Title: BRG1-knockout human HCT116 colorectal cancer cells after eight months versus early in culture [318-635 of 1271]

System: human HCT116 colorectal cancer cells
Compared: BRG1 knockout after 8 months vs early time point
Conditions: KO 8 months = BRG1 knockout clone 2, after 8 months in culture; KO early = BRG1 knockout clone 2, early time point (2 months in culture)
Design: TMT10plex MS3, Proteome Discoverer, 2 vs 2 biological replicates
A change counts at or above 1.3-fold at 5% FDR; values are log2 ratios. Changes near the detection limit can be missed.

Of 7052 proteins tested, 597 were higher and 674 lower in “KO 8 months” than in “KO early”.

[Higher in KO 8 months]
gene,protein,log2_ratio,consistent_replicates
MBD1,Methyl-CpG-binding domain protein 1,+0.7,2/2
CALB2,Calretinin,+0.7,2/2
SKA2,Spindle and kinetochore-associated protein 2,+0.7,2/2
NFATC1,"Nuclear factor of activated T-cells, cytoplasmic 1",+0.7,2/2
OIP5,Protein Mis18-beta,+0.7,2/2
LDLR,Low-density lipoprotein receptor,+0.7,2/2
RNF6,E3 ubiquitin-protein ligase RNF6,+0.7,2/2
NDC80,Kinetochore protein NDC80 homolog,+0.7,2/2
SHCBP1,SHC SH2 domain-binding protein 1,+0.7,2/2
FRAS1,Extracellular matrix organizing protein FRAS1,+0.7,2/2
TCHP,Trichoplein keratin filament-binding protein,+0.7,2/2
MAP7,Ensconsin,+0.7,2/2
HSPB8,Heat shock protein beta-8,+0.7,2/2
TMX2,Thioredoxin-related transmembrane protein 2,+0.7,2/2
EPPK1,Epiplakin,+0.7,2/2
MTFR2,Mitochondrial fission regulator 2,+0.7,2/2
DIAPH3,Protein diaphanous homolog 3,+0.7,2/2
SMAD4,Mothers against decapentaplegic homolog 4,+0.7,2/2
ANKRD39,Ankyrin repeat domain-containing protein 39,+0.7,2/2
CCN1,CCN family member 1,+0.7,2/2
TPM2,Tropomyosin beta chain,+0.7,2/2
USP37,Ubiquitin carboxyl-terminal hydrolase 37,+0.7,2/2
UQCRC1,"Cytochrome b-c1 complex subunit 1, mitochondrial",+0.7,2/2
FAM83B,Protein FAM83B,+0.7,2/2
MRPL30,Large ribosomal subunit protein uL30m,+0.7,2/2
INO80C,INO80 complex subunit C,+0.7,2/2
FAM83D,Protein FAM83D,+0.7,2/2
FECH,"Ferrochelatase, mitochondrial",+0.7,2/2
AMD1,S-adenosylmethionine decarboxylase proenzyme,+0.7,2/2
UBTD1,Ubiquitin domain-containing protein 1,+0.7,2/2
PPME1,Protein phosphatase methylesterase 1,+0.7,2/2
PLK1,Serine/threonine-protein kinase PLK1,+0.7,2/2
ZDHHC18,Palmitoyltransferase ZDHHC18,+0.7,2/2
MRPS18A,Large ribosomal subunit protein mL66,+0.7,2/2
NDUFA12,NADH dehydrogenase [ubiquinone] 1 alpha subcomplex subunit 12,+0.7,2/2
BSPRY,B box and SPRY domain-containing protein,+0.7,2/2
BUB1B,Mitotic checkpoint serine/threonine-protein kinase BUB1 beta,+0.7,2/2
UQCRFS1,"Cytochrome b-c1 complex subunit Rieske, mitochondrial",+0.7,2/2
KLC3,Kinesin light chain 3,+0.7,2/2
BUB1,Mitotic checkpoint serine/threonine-protein kinase BUB1,+0.7,2/2
LRR1,Leucine-rich repeat protein 1,+0.7,2/2
SPAG1,Sperm-associated antigen 1,+0.7,2/2
SLC4A2,Anion exchange protein 2,+0.7,2/2
IRS2,Insulin receptor substrate 2,+0.7,2/2
UBE2C,Ubiquitin-conjugating enzyme E2 C,+0.7,2/2
MAFF,Transcription factor MafF,+0.7,2/2
MRPL28,Large ribosomal subunit protein bL28m,+0.7,2/2
RAMAC,RNA guanine-N7 methyltransferase activating subunit,+0.7,2/2
PALLD,Palladin,+0.7,2/2
TNFRSF12A,Tumor necrosis factor receptor superfamily member 12A,+0.7,2/2
DSG2,Desmoglein-2,+0.7,2/2
MRPL13,Large ribosomal subunit protein uL13m,+0.6,2/2
TRIM72,Tripartite motif-containing protein 72,+0.6,2/2
PRR11,Proline-rich protein 11,+0.6,2/2
PPP3CC,Serine/threonine-protein phosphatase 2B catalytic subunit gamma isoform,+0.6,2/2
ANKRD52,Serine/threonine-protein phosphatase 6 regulatory ankyrin repeat subunit C,+0.6,2/2
CEP192,Centrosomal protein of 192 kDa,+0.6,2/2
BAIAP2L1,BAR/IMD domain-containing adapter protein 2-like 1,+0.6,2/2
STX3,Syntaxin-3,+0.6,2/2
ARID3B,AT-rich interactive domain-containing protein 3B,+0.6,2/2
RNF138,E3 ubiquitin-protein ligase RNF138,+0.6,2/2
CTIF,CBP80/20-dependent translation initiation factor,+0.6,2/2
YRDC,Threonylcarbamoyl-AMP synthase,+0.6,2/2
NUF2,Kinetochore protein Nuf2,+0.6,2/2
MYO1E,Unconventional myosin-Ie,+0.6,2/2
YBX3,Y-box-binding protein 3,+0.6,2/2
FAR1,Fatty acyl-CoA reductase 1,+0.6,2/2
KPNA2,Importin subunit alpha-1,+0.6,2/2
WWC1,Protein KIBRA,+0.6,2/2
RBFA,"Putative ribosome-binding factor A, mitochondrial",+0.6,2/2
RPRD1A,Regulation of nuclear pre-mRNA domain-containing protein 1A,+0.6,2/2
SS18,Protein SSXT,+0.6,2/2
RRN3,RNA polymerase I-specific transcription initiation factor RRN3,+0.6,2/2
CCNB2,G2/mitotic-specific cyclin-B2,+0.6,2/2
HOOK1,Protein Hook homolog 1,+0.6,2/2
PALS1,Protein PALS1,+0.6,2/2
SPINT2,Kunitz-type protease inhibitor 2,+0.6,2/2
PSMG2,Proteasome assembly chaperone 2,+0.6,2/2
MRPL27,Large ribosomal subunit protein bL27m,+0.6,2/2
TESC,Calcineurin B homologous protein 3,+0.6,2/2
NEDD4L,E3 ubiquitin-protein ligase NEDD4-like,+0.6,2/2
MRPL4,Large ribosomal subunit protein uL4m,+0.6,2/2
MID1,E3 ubiquitin-protein ligase Midline-1,+0.6,2/2
PARD6B,Partitioning defective 6 homolog beta,+0.6,2/2
OCLN,Occludin,+0.6,2/2
EGLN1,Egl nine homolog 1,+0.6,2/2
RNF141,RING finger protein 141,+0.6,2/2
KIF23,Kinesin-like protein KIF23,+0.6,2/2
COL12A1,Collagen alpha-1(XII) chain,+0.6,2/2
GPN3,GPN-loop GTPase 3,+0.6,2/2
SPAG5,Sperm-associated antigen 5,+0.6,2/2
LAMB3,Laminin subunit beta-3,+0.6,2/2
MRPL17,Large ribosomal subunit protein bL17m,+0.6,2/2
CDC45,Cell division control protein 45 homolog,+0.6,2/2
KNSTRN,Small kinetochore-associated protein,+0.6,2/2
PPRC1,Peroxisome proliferator-activated receptor gamma coactivator-related protein 1,+0.6,2/2
MRPL18,Large ribosomal subunit protein uL18m,+0.6,2/2
KIF14,Kinesin-like protein KIF14,+0.6,2/2
PHLDA1,Pleckstrin homology-like domain family A member 1,+0.6,2/2
PROCR,Endothelial protein C receptor,+0.6,2/2
MRPL34,Large ribosomal subunit protein bL34m,+0.6,2/2
PCLAF,PCNA-associated factor,+0.6,2/2
THOC6,THO complex subunit 6,+0.6,2/2
TNFRSF10A,Tumor necrosis factor receptor superfamily member 10A,+0.6,2/2
CCNA2,Cyclin-A2,+0.6,2/2
MRPL14,Large ribosomal subunit protein uL14m,+0.6,2/2
MND1,Meiotic nuclear division protein 1 homolog,+0.6,2/2
MRPL45,Large ribosomal subunit protein mL45,+0.6,2/2
SLC19A1,Reduced folate transporter,+0.6,2/2
ZNF24,Zinc finger protein 24,+0.6,2/2
PTTG1,Securin,+0.6,2/2
RELCH,RAB11-binding protein RELCH,+0.6,2/2
DNAJB2,DnaJ homolog subfamily B member 2,+0.6,2/2
ME1,NADP-dependent malic enzyme,+0.6,2/2
NOCT,Nocturnin,+0.6,2/2
MRPL57,Large ribosomal subunit protein mL63,+0.6,2/2
BAG2,BAG family molecular chaperone regulator 2,+0.6,2/2
EEA1,Early endosome antigen 1,+0.6,2/2
SPATS2L,SPATS2-like protein,+0.6,2/2
MVK,Mevalonate kinase,+0.6,2/2
CDK7,Cyclin-dependent kinase 7,+0.6,2/2
APOL2,Apolipoprotein L2,+0.6,2/2
KDSR,3-ketodihydrosphingosine reductase,+0.6,2/2
IMPA2,Inositol monophosphatase 2,+0.6,2/2
SMAD2,Mothers against decapentaplegic homolog 2,+0.6,2/2
KCTD10,BTB/POZ domain-containing adapter for CUL3-mediated RhoA degradation protein 3,+0.6,2/2
PATJ,InaD-like protein,+0.6,2/2
SLC38A5,Sodium-coupled neutral amino acid transporter 5,+0.6,2/2
SKA3,Spindle and kinetochore-associated protein 3,+0.6,2/2
GADD45GIP1,Large ribosomal subunit protein mL64,+0.6,2/2
MAP2K3,Dual specificity mitogen-activated protein kinase kinase 3,+0.6,2/2
SYNE4,Nesprin-4,+0.6,2/2
MT-ND5,NADH-ubiquinone oxidoreductase chain 5,+0.6,2/2
PM20D2,Xaa-Arg dipeptidase,+0.6,2/2
PSMG1,Proteasome assembly chaperone 1,+0.6,2/2
PRKAR1B,cAMP-dependent protein kinase type I-beta regulatory subunit,+0.6,2/2
PCGF5,Polycomb group RING finger protein 5,+0.6,2/2
PKMYT1,Membrane-associated tyrosine- and threonine-specific cdc2-inhibitory kinase,+0.6,2/2
RASSF3,Ras association domain-containing protein 3,+0.6,2/2
APOBEC3B,DNA dC->dU-editing enzyme APOBEC-3B,+0.6,2/2
SDF2L1,Stromal cell-derived factor 2-like protein 1,+0.6,2/2
CDC42BPG,Serine/threonine-protein kinase MRCK gamma,+0.6,2/2
CXADR,Coxsackievirus and adenovirus receptor,+0.6,2/2
MTG2,Mitochondrial ribosome-associated GTPase 2,+0.6,2/2
TRIML2,Probable E3 ubiquitin-protein ligase TRIML2,+0.6,2/2
FKBP5,Peptidyl-prolyl cis-trans isomerase FKBP5,+0.6,2/2
DIAPH1,Protein diaphanous homolog 1,+0.6,2/2
MFGE8,Lactadherin,+0.6,2/2
CNDP2,Cytosolic non-specific dipeptidase,+0.6,2/2
ERBIN,Erbin,+0.6,2/2
BNIP1,Vesicle transport protein SEC20,+0.6,2/2
DIXDC1,Dixin,+0.6,2/2
MRPL19,Large ribosomal subunit protein bL19m,+0.6,2/2
SLC7A6OS,Probable RNA polymerase II nuclear localization protein SLC7A6OS,+0.6,2/2
SMAD3,Mothers against decapentaplegic homolog 3,+0.6,2/2
TUBA4A,Tubulin alpha-4A chain,+0.6,2/2
SPECC1,Cytospin-B,+0.6,2/2
MRPL15,Large ribosomal subunit protein uL15m,+0.6,2/2
RPIA,Ribose-5-phosphate isomerase,+0.6,2/2

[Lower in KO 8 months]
symbol,protein_name,log2_ratio,consistent_replicates
GSN,Gelsolin,-0.8,2/2
HIBADH,"3-hydroxyisobutyrate dehydrogenase, mitochondrial",-0.8,2/2
FBXL8,F-box/LRR-repeat protein 8,-0.8,2/2
ID3,DNA-binding protein inhibitor ID-3,-0.8,2/2
ASS1,Argininosuccinate synthase,-0.8,2/2
ZNF280D,Zinc finger protein 280D,-0.8,2/2
GGH,Gamma-glutamyl hydrolase,-0.8,2/2
USP6NL,USP6 N-terminal-like protein,-0.8,2/2
COX15,Heme A synthase COX15,-0.8,2/2
TKFC,Triokinase/FMN cyclase,-0.8,2/2
ZNF768,Zinc finger protein 768,-0.8,2/2
SRR,Serine racemase,-0.8,2/2
CD58,Lymphocyte function-associated antigen 3,-0.7,2/2
TTC19,"Tetratricopeptide repeat protein 19, mitochondrial",-0.7,2/2
PRMT2,Protein arginine N-methyltransferase 2,-0.7,2/2
CSTF2T,Cleavage stimulation factor subunit 2 tau variant,-0.7,2/2
STN1,CST complex subunit STN1,-0.7,2/2
EPM2AIP1,EPM2A-interacting protein 1,-0.7,2/2
HMG20B,SWI/SNF-related matrix-associated actin-dependent regulator of chromatin subfamily E member 1-related,-0.7,2/2
MSRB2,"Methionine-R-sulfoxide reductase B2, mitochondrial",-0.7,2/2
ACAD11,Acyl-CoA dehydrogenase family member 11,-0.7,2/2
EIF4A2,Eukaryotic initiation factor 4A-II,-0.7,2/2
VAT1,Synaptic vesicle membrane protein VAT-1 homolog,-0.7,2/2
CHD3,Chromodomain-helicase-DNA-binding protein 3,-0.7,2/2
TRIOBP,TRIO and F-actin-binding protein,-0.7,2/2
RABGAP1L,Rab GTPase-activating protein 1-like,-0.7,2/2
PTPRK,Receptor-type tyrosine-protein phosphatase kappa,-0.7,2/2
INPP4B,Inositol polyphosphate 4-phosphatase type II,-0.7,2/2
PDE5A,"cGMP-specific 3',5'-cyclic phosphodiesterase",-0.7,2/2
H1-4,Histone H1.4,-0.7,2/2
ZNF184,Zinc finger protein 184,-0.7,2/2
LGALS3,Galectin-3,-0.7,2/2
GALT,Galactose-1-phosphate uridylyltransferase,-0.7,2/2
CDC42BPA,Serine/threonine-protein kinase MRCK alpha,-0.7,2/2
HARS2,"Histidine--tRNA ligase, mitochondrial",-0.7,2/2
HSDL1,Inactive hydroxysteroid dehydrogenase-like protein 1,-0.7,2/2
ACADS,"Short-chain specific acyl-CoA dehydrogenase, mitochondrial",-0.7,2/2
Mgu,Uroporphyrinogen-III synthase,-0.7,2/2
NT5E,5'-nucleotidase,-0.7,2/2
TTYH3,Protein tweety homolog 3,-0.7,2/2
MMP14,Matrix metalloproteinase-14,-0.7,2/2
PHGDH,D-3-phosphoglycerate dehydrogenase,-0.7,2/2
RFX3,Transcription factor RFX3,-0.7,2/2
DCAKD,Dephospho-CoA kinase domain-containing protein,-0.7,2/2
SUMO3,Small ubiquitin-related modifier 3,-0.7,2/2
DECR2,"Peroxisomal 2,4-dienoyl-CoA reductase [(3E)-enoyl-CoA-producing]",-0.7,2/2
SFXN1,Sideroflexin-1,-0.7,2/2
SEPTIN6,Septin-6,-0.7,2/2
CTSB,Cathepsin B,-0.7,2/2
PBXIP1,Pre-B-cell leukemia transcription factor-interacting protein 1,-0.7,2/2
H1-0,Histone H1.0,-0.7,2/2
NIPSNAP1,Protein NipSnap homolog 1,-0.7,2/2
HDAC4,Histone deacetylase 4,-0.7,2/2
TADA2B,Transcriptional adapter 2-beta,-0.7,2/2
PLCG1,"1-phosphatidylinositol 4,5-bisphosphate phosphodiesterase gamma-1",-0.7,2/2
SGSH,N-sulphoglucosamine sulphohydrolase,-0.7,2/2
CORO7,Coronin-7,-0.7,2/2
APPL2,DCC-interacting protein 13-beta,-0.7,2/2
ZNF629,Zinc finger protein 629,-0.7,2/2
SYNJ2,Synaptojanin-2,-0.7,2/2
MSI2,RNA-binding protein Musashi homolog 2,-0.7,2/2
MTFR1L,Mitochondrial fission regulator 1-like,-0.7,2/2
PIK3CD,"Phosphatidylinositol 4,5-bisphosphate 3-kinase catalytic subunit delta isoform",-0.7,2/2
ALDOC,Fructose-bisphosphate aldolase C,-0.7,2/2
H1-10,Histone H1.10,-0.7,2/2
LPP,Lipoma-preferred partner,-0.7,2/2
LMNA,Prelamin-A/C,-0.7,2/2
PLEKHA7,Pleckstrin homology domain-containing family A member 7,-0.7,2/2
TMSB10,Thymosin beta-10,-0.7,2/2
MACROH2A2,Core histone macro-H2A.2,-0.7,2/2
FDXR,"NADPH:adrenodoxin oxidoreductase, mitochondrial",-0.7,2/2
TYMP,Thymidine phosphorylase,-0.7,2/2
COL6A2,Collagen alpha-2(VI) chain,-0.7,2/2
ASNS,Asparagine synthetase [glutamine-hydrolyzing],-0.7,2/2
PEX11B,Peroxisomal membrane protein 11B,-0.7,2/2
COL18A1,Collagen alpha-1(XVIII) chain,-0.7,2/2
HPCAL1,Hippocalcin-like protein 1,-0.7,2/2
PPA2,"Inorganic pyrophosphatase 2, mitochondrial",-0.7,2/2
ALDH2,"Aldehyde dehydrogenase, mitochondrial",-0.7,2/2
ZMIZ2,Zinc finger MIZ domain-containing protein 2,-0.7,2/2
DBN1,Drebrin,-0.7,2/2
FCSK,L-fucose kinase,-0.7,2/2
EPHX2,Bifunctional epoxide hydrolase 2,-0.7,2/2
TRIQK,Triple QxxK/R motif-containing protein,-0.7,2/2
CAMK2D,Calcium/calmodulin-dependent protein kinase type II subunit delta,-0.7,2/2
ARMC10,Armadillo repeat-containing protein 10,-0.7,2/2
TSPO,Translocator protein,-0.7,2/2
SPRED2,"Sprouty-related, EVH1 domain-containing protein 2",-0.7,2/2
PCK2,"Phosphoenolpyruvate carboxykinase [GTP], mitochondrial",-0.7,2/2
TRIM59,Tripartite motif-containing protein 59,-0.7,2/2
JCAD,Junctional cadherin 5-associated protein,-0.6,2/2
FUCA1,Tissue alpha-L-fucosidase,-0.6,2/2
AMDHD1,Probable imidazolonepropionase,-0.6,2/2
MVP,Major vault protein,-0.6,2/2
MAN2B2,Epididymis-specific alpha-mannosidase,-0.6,2/2
LARP6,La-related protein 6,-0.6,2/2
HINT2,Adenosine 5'-monophosphoramidase HINT2,-0.6,2/2
PCBD2,Pterin-4-alpha-carbinolamine dehydratase 2,-0.6,2/2
PATZ1,"POZ-, AT hook-, and zinc finger-containing protein 1",-0.6,2/2
MAP3K5,Mitogen-activated protein kinase kinase kinase 5,-0.6,2/2
PITPNC1,Cytoplasmic phosphatidylinositol transfer protein 1,-0.6,2/2
PON2,Serum paraoxonase/arylesterase 2,-0.6,2/2
NAPRT,Nicotinate phosphoribosyltransferase,-0.6,2/2
PLIN2,Perilipin-2,-0.6,2/2
ATRX,Transcriptional regulator ATRX,-0.6,2/2
PGLS,6-phosphogluconolactonase,-0.6,2/2
ABAT,"4-aminobutyrate aminotransferase, mitochondrial",-0.6,2/2
PPFIA2,Liprin-alpha-2,-0.6,2/2
CRACD,Capping protein-inhibiting regulator of actin dynamics,-0.6,2/2
PHF21A,PHD finger protein 21A,-0.6,2/2
SELENOM,Selenoprotein M,-0.6,2/2
OSBPL5,Oxysterol-binding protein-related protein 5,-0.6,2/2
CRYM,Ketimine reductase mu-crystallin,-0.6,2/2
SYNE2,Nesprin-2,-0.6,2/2
TMPO,"Lamina-associated polypeptide 2, isoform alpha",-0.6,2/2
TGOLN2,Trans-Golgi network integral membrane protein 2,-0.6,2/2
L1CAM,Neural cell adhesion molecule L1,-0.6,2/2
LRATD2,Protein LRATD2,-0.6,2/2
DECR1,"2,4-dienoyl-CoA reductase [(3E)-enoyl-CoA-producing], mitochondrial",-0.6,2/2
CAPG,Macrophage-capping protein,-0.6,2/2
ALDH5A1,"Succinate-semialdehyde dehydrogenase, mitochondrial",-0.6,2/2
EPN2,Epsin-2,-0.6,2/2
ZER1,Protein zer-1 homolog,-0.6,2/2
CD55,Complement decay-accelerating factor,-0.6,2/2
SORBS1,Sorbin and SH3 domain-containing protein 1,-0.6,2/2
WDR59,GATOR2 complex protein WDR59,-0.6,2/2
TMEM263,Transmembrane protein 263,-0.6,2/2
NAGA,Alpha-N-acetylgalactosaminidase,-0.6,2/2
DENND1A,DENN domain-containing protein 1A,-0.6,2/2
CBX5,Chromobox protein homolog 5,-0.6,2/2
PDCL3,Phosducin-like protein 3,-0.6,2/2
SELENOF,Selenoprotein F,-0.6,2/2
UNK,RING finger protein unkempt homolog,-0.6,2/2
TLE3,Transducin-like enhancer protein 3,-0.6,2/2
TMT1A,Thiol S-methyltransferase TMT1A,-0.6,2/2
NEBL,Nebulette,-0.6,2/2
DPYSL4,Dihydropyrimidinase-related protein 4,-0.6,2/2
MRE11,Double-strand break repair protein MRE11,-0.6,2/2
SPINT1,Kunitz-type protease inhibitor 1,-0.6,2/2
CHD6,Chromodomain-helicase-DNA-binding protein 6,-0.6,2/2
RRM1,Ribonucleoside-diphosphate reductase large subunit,-0.6,2/2
APOBEC3F,DNA dC->dU-editing enzyme APOBEC-3F,-0.6,2/2
SLC25A29,Mitochondrial basic amino acids transporter,-0.6,2/2
TIA1,Cytotoxic granule associated RNA binding protein TIA1,-0.6,2/2
ALDH16A1,Aldehyde dehydrogenase family 16 member A1,-0.6,2/2
SLC2A1,"Solute carrier family 2, facilitated glucose transporter member 1",-0.6,2/2
RBMS1,"RNA-binding motif, single-stranded-interacting protein 1",-0.6,2/2
HDAC6,Protein deacetylase HDAC6,-0.6,2/2
ZNF484,Zinc finger protein 484,-0.6,2/2
R3HDM4,R3H domain-containing protein 4,-0.6,2/2
ARHGEF2,Rho guanine nucleotide exchange factor 2,-0.6,2/2
FLYWCH2,FLYWCH family member 2,-0.6,2/2
SEC14L2,SEC14-like protein 2,-0.6,2/2
UPP1,Uridine phosphorylase 1,-0.6,2/2
NCOR2,Nuclear receptor corepressor 2,-0.6,2/2
SIRT3,"NAD-dependent protein deacetylase sirtuin-3, mitochondrial",-0.6,2/2
TPPP,Tubulin polymerization-promoting protein,-0.6,2/2
TUBB4A,Tubulin beta-4A chain,-0.6,2/2
PTPN12,Tyrosine-protein phosphatase non-receptor type 12,-0.6,2/2